**Drosophila melanogaster Machete (yip7)**

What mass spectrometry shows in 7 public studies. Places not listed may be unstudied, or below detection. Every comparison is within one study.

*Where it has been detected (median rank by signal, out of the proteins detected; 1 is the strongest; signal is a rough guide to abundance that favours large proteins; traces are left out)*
midgut [#620 of 1400 (3 studies, 280 to 630)]
larva [#1800 of 5100 (2 studies, 1600 to 1900)]
prepupa [#3500 of 6900 (1 study)]

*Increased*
whole third instar Drosophila melanogaster larvae | POLγ exonuclease-deficient mtDNA mutator vs tamas wild-type control | 2.7-fold (n=4)
Drosophila melanogaster prepupae | Lsp2 knockdown vs control | 1.6-fold (n=6)
whole Drosophila melanogaster flies | germ-free vs conventionally reared | 1.6-fold (n=3)

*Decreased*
dissected guts of adult male Drosophila melanogaster | P. entomophila infection (6 h) vs uninfected | 9.5-fold (n=5)
dissected guts of adult male Drosophila melanogaster | P. entomophila infection (16 h) vs uninfected | 12-fold (n=5)
dissected guts of adult female Drosophila melanogaster | P. entomophila infection (16 h) vs uninfected | 53-fold (n=5)
midguts of w1118 Drosophila melanogaster animals | 0 h RPF vs -4 h RPF | 12-fold (n=4)
midguts of w1118 Drosophila melanogaster animals | +2 h RPF vs 0 h RPF | 2.1-fold (n=4)
whole Drosophila melanogaster flies | Acetobacter recolonization vs germ-free | 2.1-fold (n=3)